Embryonic developmental protein tofu-6 (tofu-6) in Caenorhabditis elegans [Q09293]

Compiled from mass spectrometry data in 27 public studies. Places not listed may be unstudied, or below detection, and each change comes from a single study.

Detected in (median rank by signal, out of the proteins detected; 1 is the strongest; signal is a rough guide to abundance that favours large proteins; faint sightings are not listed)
embryo: rank 460 of 1900 (1 study)
whole body: rank 1000 of 5100 (7 studies, 880 to 2500)
gonad: rank 760 of 2500 (1 study)
whole animal: rank 1200 of 4700 (4 studies, 920 to 1500)
whole worm: rank 760 of 1400 (1 study)
whole organism: rank 1400 of 4100 (6 studies, 1300 to 1600)
adult worm: rank 1200 of 1900 (1 study)
L4 larva: rank 2300 of 6000 (1 study)
young adult: rank 2400 of 5200 (2 studies, 1800 to 3000)
gravid adult: rank 2200 of 3400 (1 study)

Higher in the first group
adult day 10 vs adult day 1 — single whole adult Caenorhabditis elegans worms — 1.6× (n=10)
adult day 10 vs adult day 5 — single whole adult Caenorhabditis elegans worms — 1.7× (n=10)
added Sip1 vs no added chaperone — insoluble fraction of lysate from non-synchronized hsp-17 deletion Caenorhabditis elegans heated at 37 °C — 2.5× (n=4)
200 µg/mL silica nanoparticles vs water mock control — whole 4-day-old adult Caenorhabditis elegans EG1285 unc-47p::GFP GABAergic reporter worms — 1.6× (n=6)
cisplatin (300 ug/ml, 6 h) vs untreated — 1-day-old adult Caenorhabditis elegans wild-type worms — 1.3× (n=4)
cisplatin (300 ug/ml, 6 h) vs untreated, in sek-1 mutants — 1-day-old adult Caenorhabditis elegans sek-1 mutant worms — 1.3× (n=4)

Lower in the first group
added Hsp17 vs no added chaperone — soluble fraction of lysate from non-synchronized hsp-17 deletion Caenorhabditis elegans heated at 37 °C — 2.2× (n=4)
added Sip1 vs no added chaperone — soluble fraction of lysate from non-synchronized hsp-17 deletion Caenorhabditis elegans heated at 37 °C — 2.9× (n=4)
day 5 vs day 1 of adulthood, wild type — whole adult C. elegans worms — 1.7× (n=4)
daf-2(e1370) vs wild type, both at day 15 of adulthood — whole adult C. elegans worms — 2× (n=4)

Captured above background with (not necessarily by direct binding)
PID-1 immunoprecipitation from wild type vs from pid-1 mutant — anti-PID-1 immunoprecipitations from nongravid adult Caenorhabditis elegans extracts — 53× (n=4)
TurboID::PRG-1 pull-down vs TurboID::PIE-1 3'UTR control — TurboID proximity-labelling pull-downs from adult Caenorhabditis elegans — 3.8× (n=3)

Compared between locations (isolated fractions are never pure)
gonad vs intestine, tissue pooled from five worms — Caenorhabditis elegans — 16× higher (n=4)